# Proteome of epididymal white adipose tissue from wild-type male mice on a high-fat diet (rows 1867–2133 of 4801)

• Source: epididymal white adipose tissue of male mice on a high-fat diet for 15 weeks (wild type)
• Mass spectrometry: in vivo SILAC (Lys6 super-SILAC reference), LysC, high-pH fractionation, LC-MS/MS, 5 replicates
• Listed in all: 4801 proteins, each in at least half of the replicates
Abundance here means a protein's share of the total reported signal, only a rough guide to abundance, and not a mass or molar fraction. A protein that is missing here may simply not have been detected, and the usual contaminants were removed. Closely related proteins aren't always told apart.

1867. Ndufb3, NADH dehydrogenase [ubiquinone] 1 beta subcomplex subunit 3; 31 ppm
1868. Arhgef12, Rho guanine nucleotide exchange factor 12; 31 ppm
1869. Gmpr2, GMP reductase 2; 30 ppm
1870. Tmed9, Transmembrane emp24 domain-containing protein 9; 30 ppm
1871. Ube2h, Ubiquitin-conjugating enzyme E2 H; 30 ppm
1872. Ppp3r1, Calcineurin subunit B type 1; 30 ppm
1873. Timm50, Mitochondrial import inner membrane translocase subunit TIM50; 30 ppm
1874. Lrrfip1, Leucine-rich repeat flightless-interacting protein 1; 30 ppm
1875. Rida, 2-iminobutanoate/2-iminopropanoate deaminase; 30 ppm
1876. Camk1, Calcium/calmodulin-dependent protein kinase type 1; 30 ppm
1877. Stam, Signal transducing adapter molecule 1; 30 ppm
1878. Ccar1, Cell division cycle and apoptosis regulator protein 1; 30 ppm
1879. Cbr3, Carbonyl reductase [NADPH] 3; 30 ppm
1880. Trappc6b, Trafficking protein particle complex subunit 6B; 30 ppm
1881. Nudt4, Diphosphoinositol polyphosphate phosphohydrolase 2; 30 ppm
1882. Gng2, Guanine nucleotide-binding protein G(I)/G(S)/G(O) subunit gamma-2; 30 ppm
1883. Stam2, Signal transducing adapter molecule 2; 30 ppm
1884. Lrrc47, Leucine-rich repeat-containing protein 47; 30 ppm
1885. Mrps22, Small ribosomal subunit protein mS22; 30 ppm
1886. Dtx3l, E3 ubiquitin-protein ligase DTX3L; 30 ppm
1887. Cc2d1b, Coiled-coil and C2 domain-containing protein 1B; 30 ppm
1888. Pdk4, [Pyruvate dehydrogenase (acetyl-transferring)] kinase isozyme 4, mitochondrial; 30 ppm
1889. Gmfg, Glia maturation factor gamma; 30 ppm
1890. Ldb3, LIM domain-binding protein 3; 30 ppm
1891. Dnajb1, DnaJ homolog subfamily B member 1; 30 ppm
1892. Thbs1, Thrombospondin-1; 30 ppm
1893. Bhmt, Betaine--homocysteine S-methyltransferase 1; 30 ppm
1894. Washc2, WASH complex subunit 2; 30 ppm
1895. Ddhd2, Triacylglycerol hydrolase DDHD2; 30 ppm
1896. Fkbp9, Peptidyl-prolyl cis-trans isomerase FKBP9; 30 ppm
1897. Psmd10, 26S proteasome non-ATPase regulatory subunit 10; 30 ppm
1898. Igfbp7, Insulin-like growth factor-binding protein 7; 30 ppm
1899. Osbpl11, Oxysterol-binding protein-related protein 11; 30 ppm
1900. Etfrf1, Electron transfer flavoprotein regulatory factor 1; 30 ppm
1901. Ppif, Peptidyl-prolyl cis-trans isomerase F, mitochondrial; 30 ppm
1902. Plbd1, Phospholipase B-like 1; 29 ppm
1903. Snrpa, U1 small nuclear ribonucleoprotein A; 29 ppm
1904. Cdc5l, Cell division cycle 5-like protein; 29 ppm
1905. Tsc22d1, TSC22 domain family protein 1; 29 ppm
1906. Gabarapl1, Gamma-aminobutyric acid receptor-associated protein-like 1; 29 ppm
1907. Pmvk, Phosphomevalonate kinase; 29 ppm
1908. Exoc7, Exocyst complex component 7; 29 ppm
1909. Mia2, Melanoma inhibitory activity protein 2; 29 ppm
1910. Pdcd10, Programmed cell death protein 10; 29 ppm
1911. Myl2, Myosin regulatory light chain 2, ventricular/cardiac muscle isoform; 29 ppm
1912. Pin1, Peptidyl-prolyl cis-trans isomerase NIMA-interacting 1; 29 ppm
1913. Mapkapk2, MAP kinase-activated protein kinase 2; 29 ppm
1914. Acad8, Isobutyryl-CoA dehydrogenase, mitochondrial; 29 ppm
1915. Psme3ip1, PSME3-interacting protein; 29 ppm
1916. Lypla2, Acyl-protein thioesterase 2; 29 ppm
1917. Cryl1, Lambda-crystallin homolog; 29 ppm
1918. Gns, N-acetylglucosamine-6-sulfatase; 29 ppm
1919. Gimap4, GTPase IMAP family member 4; 29 ppm
1920. Bckdha, 2-oxoisovalerate dehydrogenase subunit alpha, mitochondrial; 29 ppm
1921. Ndrg2, Protein NDRG2; 29 ppm
1922. Cert1, Ceramide transfer protein; 29 ppm
1923. Atg7, Ubiquitin-like modifier-activating enzyme ATG7; 29 ppm
1924. Syne2, Nesprin-2; 29 ppm
1925. Prmt5, Protein arginine N-methyltransferase 5; 29 ppm
1926. Acap2, Arf-GAP with coiled-coil, ANK repeat and PH domain-containing protein 2; 29 ppm
1927. Rbm25, RNA-binding protein 25; 29 ppm
1928. Cpt1a, Carnitine O-palmitoyltransferase 1, liver isoform; 29 ppm
1929. Gpnmb, Transmembrane glycoprotein NMB; 29 ppm
1930. Sec23b, Protein transport protein Sec23B; 29 ppm
1931. Cisd2, CDGSH iron-sulfur domain-containing protein 2; 29 ppm
1932. Atxn2, Ataxin-2; 29 ppm
1933. Acsl4, Long-chain-fatty-acid--CoA ligase 4; 29 ppm
1934. Cul1, Cullin-1; 29 ppm
1935. Plek, Pleckstrin; 29 ppm
1936. Cfp, Properdin; 29 ppm
1937. Cdk5, Cyclin-dependent kinase 5; 29 ppm
1938. Golga2, Golgin subfamily A member 2; 29 ppm
1939. Gng11, Guanine nucleotide-binding protein G(I)/G(S)/G(O) subunit gamma-11; 29 ppm
1940. Kpna4, Importin subunit alpha-3; 28 ppm, found in 4 of 5
1941. Cars1, Cysteine--tRNA ligase, cytoplasmic; 28 ppm
1942. Emc7, Endoplasmic reticulum membrane protein complex subunit 7; 28 ppm
1943. Hmgb3, High mobility group protein B3; 28 ppm
1944. Nfix, Nuclear factor 1 X-type; 28 ppm
1945. Cr1l, Complement component receptor 1-like protein; 28 ppm
1946. Slc16a1, Monocarboxylate transporter 1; 28 ppm
1947. Uqcrh, Cytochrome b-c1 complex subunit 6, mitochondrial; 28 ppm
1948. Evl, Ena/VASP-like protein; 28 ppm
1949. Eny2, Transcription and mRNA export factor ENY2; 28 ppm
1950. Abraxas2, BRISC complex subunit Abraxas 2; 28 ppm
1951. Dnajc7, DnaJ homolog subfamily C member 7; 28 ppm
1952. Pabpn1, Polyadenylate-binding protein 2; 28 ppm
1953. Setd3, Actin-histidine N-methyltransferase; 28 ppm
1954. Agpat3, 1-acyl-sn-glycerol-3-phosphate acyltransferase gamma; 28 ppm
1955. Oplah, 5-oxoprolinase; 28 ppm
1956. Gk, Glycerol kinase; 28 ppm
1957. Strn3, Striatin-3; 28 ppm
1958. Abcf2, ATP-binding cassette sub-family F member 2; 28 ppm
1959. P01843, Ig lambda-1 chain C region; 28 ppm
1960. Srrm2, Serine/arginine repetitive matrix protein 2; 28 ppm
1961. Sar1b, Small COPII coat GTPase SAR1B; 28 ppm
1962. Agfg1, Arf-GAP domain and FG repeat-containing protein 1; 28 ppm
1963. Hmbs, Porphobilinogen deaminase; 27 ppm
1964. Aspa, Aspartoacylase; 27 ppm
1965. Mcat, Malonyl-CoA-acyl carrier protein transacylase, mitochondrial; 27 ppm
1966. Lbr, Delta(14)-sterol reductase LBR; 27 ppm
1967. Mpp7, MAGUK p55 subfamily member 7; 27 ppm
1968. Cse1l, Exportin-2; 27 ppm
1969. Ctps1, CTP synthase 1; 27 ppm
1970. Arfgap2, ADP-ribosylation factor GTPase-activating protein 2; 27 ppm
1971. Rcc2, Protein RCC2; 27 ppm
1972. Cbx5, Chromobox protein homolog 5; 27 ppm
1973. Adprh, ADP-ribosylhydrolase ARH1; 27 ppm
1974. Map1b, Microtubule-associated protein 1B; 27 ppm
1975. Aif1, Allograft inflammatory factor 1; 27 ppm
1976. Ubqln2, Ubiquilin-2; 27 ppm
1977. Usp9x, Ubiquitin carboxyl-terminal hydrolase 9X; 27 ppm
1978. Ptp4a1, Protein tyrosine phosphatase type IVA 1; 27 ppm, found in 4 of 5
1979. Hexb, Beta-hexosaminidase subunit beta; 27 ppm
1980. Cdc42ep4, Cdc42 effector protein 4; 27 ppm
1981. Septin5, Septin-5; 27 ppm
1982. Actn2, Alpha-actinin-2; 27 ppm
1983. Nptn, Neuroplastin; 27 ppm
1984. Nedd4l, E3 ubiquitin-protein ligase NEDD4-like; 26 ppm
1985. Nucks1, Nuclear ubiquitous casein and cyclin-dependent kinase substrate 1; 26 ppm, found in 4 of 5
1986. Ctbp1, C-terminal-binding protein 1; 26 ppm
1987. Uaca, Uveal autoantigen with coiled-coil domains and ankyrin repeats; 26 ppm
1988. Czib, CXXC motif containing zinc binding protein; 26 ppm
1989. C8a, Complement component C8 alpha chain; 26 ppm
1990. Nsun2, RNA cytosine C(5)-methyltransferase NSUN2; 26 ppm
1991. Lrrfip2, Leucine-rich repeat flightless-interacting protein 2; 26 ppm
1992. Hsd11b1, 11-beta-hydroxysteroid dehydrogenase 1; 26 ppm
1993. Ckap5, Cytoskeleton-associated protein 5; 26 ppm
1994. Flii, Protein flightless-1 homolog; 26 ppm
1995. Sec61g, Protein transport protein Sec61 subunit gamma; 26 ppm
1996. Atg16l1, Autophagy-related protein 16-1; 26 ppm
1997. Dtd2, D-aminoacyl-tRNA deacylase 2; 26 ppm
1998. Mcur1, Mitochondrial calcium uniporter regulator 1; 26 ppm
1999. Gmpr, GMP reductase 1; 26 ppm
2000. Dnm3, Dynamin-3; 26 ppm
2001. Hacl1, 2-hydroxyacyl-CoA lyase 1; 26 ppm
2002. Brox, BRO1 domain-containing protein BROX; 26 ppm
2003. Cd93, Complement component C1q receptor; 26 ppm
2004. Scarb2, Lysosome membrane protein 2; 26 ppm
2005. Hsbp1, Heat shock factor-binding protein 1; 26 ppm
2006. Gys1, Glycogen [starch] synthase, muscle; 26 ppm
2007. Bzw2, eIF5-mimic protein 1; 26 ppm
2008. Ndufaf1, Complex I intermediate-associated protein 30, mitochondrial; 26 ppm
2009. Glrx, Glutaredoxin-1; 26 ppm
2010. Dap3, Small ribosomal subunit protein mS29; 25 ppm
2011. Dclk1, Serine/threonine-protein kinase DCLK1; 25 ppm
2012. Shank3, SH3 and multiple ankyrin repeat domains protein 3; 25 ppm
2013. Colgalt1, Procollagen galactosyltransferase 1; 25 ppm
2014. Hydin, Hydrocephalus-inducing protein; 25 ppm, found in 3 of 5
2015. S100a9, Protein S100-A9; 25 ppm
2016. Tgoln1/Tgoln2, Trans-Golgi network integral membrane protein 1; 25 ppm
2017. Stt3b, Dolichyl-diphosphooligosaccharide--protein glycosyltransferase subunit STT3B; 25 ppm
2018. Bcam, Basal cell adhesion molecule; 25 ppm
2019. Col5a1, Collagen alpha-1(V) chain; 25 ppm
2020. Arpin, Arpin; 25 ppm
2021. Tmed4, Transmembrane emp24 domain-containing protein 4; 25 ppm
2022. Fam136a, Protein FAM136A; 25 ppm
2023. Tkfc, Triokinase/FMN cyclase; 25 ppm
2024. Cirbp, Cold-inducible RNA-binding protein; 25 ppm
2025. Dnaja4, DnaJ homolog subfamily A member 4; 25 ppm
2026. Tor1aip1, Torsin-1A-interacting protein 1; 25 ppm
2027. Igbp1, Immunoglobulin-binding protein 1; 25 ppm
2028. Rpl22l1, Ribosomal protein eL22-like 1; 25 ppm
2029. Ppp3ca, Protein phosphatase 3 catalytic subunit alpha; 25 ppm
2030. C4bpa, C4b-binding protein; 25 ppm
2031. Nck1, SH2/SH3 adapter protein Nck1; 25 ppm
2032. Nhlrc2, NHL repeat-containing protein 2; 25 ppm
2033. Nek7, Serine/threonine-protein kinase Nek7; 25 ppm
2034. Glyr1, Cytokine-like nuclear factor N-PAC; 25 ppm
2035. Rab11fip5, Rab11 family-interacting protein 5; 25 ppm
2036. Ssrp1, FACT complex subunit SSRP1; 25 ppm
2037. Map4k4, Mitogen-activated protein kinase kinase kinase kinase 4; 25 ppm
2038. Cyp20a1, Cytochrome P450 20A1; 25 ppm
2039. Col5a2, Collagen alpha-2(V) chain; 25 ppm, found in 4 of 5
2040. Il1rap, Interleukin-1 receptor accessory protein; 25 ppm
2041. Gpt2, Alanine aminotransferase 2; 25 ppm
2042. Gpx7, Glutathione peroxidase 7; 25 ppm
2043. Itgam, Integrin alpha-M; 25 ppm
2044. Snx4, Sorting nexin-4; 25 ppm
2045. Sephs1, Selenide, water dikinase 1; 25 ppm
2046. Lyn, Tyrosine-protein kinase Lyn; 25 ppm
2047. Pcnp, PEST proteolytic signal-containing nuclear protein; 24 ppm
2048. Ube3a, Ubiquitin-protein ligase E3A; 24 ppm
2049. Kpna6, Importin subunit alpha-7; 24 ppm
2050. Crk, Adapter molecule crk; 24 ppm
2051. Ythdf3, YTH domain-containing family protein 3; 24 ppm
2052. Pip4k2c, Phosphatidylinositol 5-phosphate 4-kinase type-2 gamma; 24 ppm
2053. G3bp1, Ras GTPase-activating protein-binding protein 1; 24 ppm
2054. Svil, Supervillin; 24 ppm
2055. Srp14, Signal recognition particle 14 kDa protein; 24 ppm
2056. Sirt2, NAD-dependent protein deacetylase sirtuin-2; 24 ppm
2057. Atp2b1, Plasma membrane calcium-transporting ATPase 1; 24 ppm
2058. Taco1, Translational activator of cytochrome c oxidase 1; 24 ppm
2059. Fxr1, RNA-binding protein FXR1; 24 ppm
2060. Cd200, OX-2 membrane glycoprotein; 24 ppm
2061. Atp6v0a1, V-type proton ATPase 116 kDa subunit a 1; 24 ppm
2062. Glb1, Beta-galactosidase; 24 ppm
2063. Nmi, N-myc-interactor; 24 ppm
2064. Gnas, Guanine nucleotide-binding protein G(s) subunit alpha isoforms short; 24 ppm
2065. Maged1, Melanoma-associated antigen D1; 24 ppm, found in 4 of 5
2066. Sardh, Sarcosine dehydrogenase, mitochondrial; 24 ppm
2067. Ecpas, Proteasome adapter and scaffold protein ECM29; 24 ppm
2068. Mrps9, Small ribosomal subunit protein uS9m; 24 ppm
2069. Fen1, Flap endonuclease 1; 24 ppm
2070. Mrps5, Small ribosomal subunit protein uS5m; 24 ppm
2071. Rragc/Rragd, Ras-related GTP-binding protein C; 24 ppm
2072. Psme3, Proteasome activator complex subunit 3; 24 ppm
2073. Cmpk2, UMP-CMP kinase 2, mitochondrial; 24 ppm
2074. Sort1, Sortilin; 24 ppm
2075. Hspa12b, Heat shock 70 kDa protein 12B; 24 ppm
2076. Pycr2, Pyrroline-5-carboxylate reductase 2; 24 ppm
2077. Bag1, BAG family molecular chaperone regulator 1; 24 ppm
2078. Aak1, AP2-associated protein kinase 1; 24 ppm
2079. Arl6ip5, PRA1 family protein 3; 24 ppm
2080. Nup62, Nuclear pore glycoprotein p62; 24 ppm
2081. Mrpl3, Large ribosomal subunit protein uL3m; 24 ppm
2082. Eif4ebp1, Eukaryotic translation initiation factor 4E-binding protein 1; 23 ppm, found in 4 of 5
2083. Gvin1, Interferon-induced very large GTPase 1; 23 ppm
2084. Fdxr, NADPH:adrenodoxin oxidoreductase, mitochondrial; 23 ppm
2085. Gnpda2, Glucosamine-6-phosphate deaminase 2; 23 ppm
2086. Cnpy3, Protein canopy homolog 3; 23 ppm
2087. Mrpl45, Large ribosomal subunit protein mL45; 23 ppm
2088. Acot2, Acyl-coenzyme A thioesterase 2, mitochondrial; 23 ppm
2089. Stk3, Serine/threonine-protein kinase 3; 23 ppm
2090. Ap1g1, AP-1 complex subunit gamma-1; 23 ppm
2091. Ptk2b, Protein-tyrosine kinase 2-beta; 23 ppm
2092. Ppp1cb, Serine/threonine-protein phosphatase PP1-beta catalytic subunit; 23 ppm
2093. Fahd2a, Oxaloacetate tautomerase Fahd2a, mitochondrial; 23 ppm
2094. Ero1a, ERO1-like protein alpha; 23 ppm
2095. Mbp, Myelin basic protein; 23 ppm
2096. Col18a1, Collagen alpha-1(XVIII) chain; 23 ppm
2097. Lmcd1, LIM and cysteine-rich domains protein 1; 23 ppm
2098. Mup3, Major urinary protein 3; 23 ppm
2099. Mbnl2, Muscleblind-like protein 2; 23 ppm
2100. Sh3pxd2a, SH3 and PX domain-containing protein 2A; 23 ppm
2101. Ensa, Alpha-endosulfine; 23 ppm
2102. Scyl1, N-terminal kinase-like protein; 23 ppm
2103. Sec62, Translocation protein SEC62; 23 ppm
2104. Mapre3, Microtubule-associated protein RP/EB family member 3; 23 ppm, found in 4 of 5
2105. Emd, Emerin; 23 ppm
2106. Dtymk, Thymidylate kinase; 23 ppm
2107. Plcb1, 1-phosphatidylinositol 4,5-bisphosphate phosphodiesterase beta-1; 23 ppm
2108. Commd8, COMM domain-containing protein 8; 22 ppm
2109. Sec63, Translocation protein SEC63 homolog; 22 ppm
2110. Prpf40a, Pre-mRNA-processing factor 40 homolog A; 22 ppm
2111. Agrn, Agrin; 22 ppm
2112. Ppp1r1a, Protein phosphatase 1 regulatory subunit 1A; 22 ppm
2113. Csnk2b, Casein kinase II subunit beta; 22 ppm
2114. C1s1, Complement C1s-1 subcomponent; 22 ppm
2115. Ankfy1, Rabankyrin-5; 22 ppm
2116. Pxn, Paxillin; 22 ppm
2117. Npl, N-acetylneuraminate lyase; 22 ppm
2118. Brk1, Protein BRICK1; 22 ppm
2119. Slirp, SRA stem-loop-interacting RNA-binding protein, mitochondrial; 22 ppm
2120. Ilf2, Interleukin enhancer-binding factor 2; 22 ppm
2121. Snrpc, U1 small nuclear ribonucleoprotein C; 22 ppm
2122. Csf1r, Macrophage colony-stimulating factor 1 receptor; 22 ppm
2123. Gltp, Glycolipid transfer protein; 22 ppm
2124. Arl8a, ADP-ribosylation factor-like protein 8A; 22 ppm
2125. Psip1, PC4 and SFRS1-interacting protein; 22 ppm
2126. Serf2, Small EDRK-rich factor 2; 22 ppm, found in 4 of 5
2127. Larp1, La-related protein 1; 22 ppm
2128. Dnajc11, DnaJ homolog subfamily C member 11; 22 ppm
2129. Ssr4, Translocon-associated protein subunit delta; 22 ppm
2130. Synm, Synemin; 22 ppm
2131. Zbtb8os, Protein archease; 22 ppm
2132. Dhodh, Dihydroorotate dehydrogenase (quinone), mitochondrial; 22 ppm
2133. Sgcb, Beta-sarcoglycan; 22 ppm